# JEQ12_005301 (Small ribosomal subunit protein uS9) in Ovis aries

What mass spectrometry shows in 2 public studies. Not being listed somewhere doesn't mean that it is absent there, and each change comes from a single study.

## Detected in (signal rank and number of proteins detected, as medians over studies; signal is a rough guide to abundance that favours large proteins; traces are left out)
liver  #430 of 4800 (1 study)

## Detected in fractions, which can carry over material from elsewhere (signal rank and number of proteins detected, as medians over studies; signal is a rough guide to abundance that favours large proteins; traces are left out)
amniotic epithelial cells, culture medium  #330 of 2400 (1 study)
amniotic epithelial cells, microvesicle-depleted culture medium  #610 of 2100 (1 study)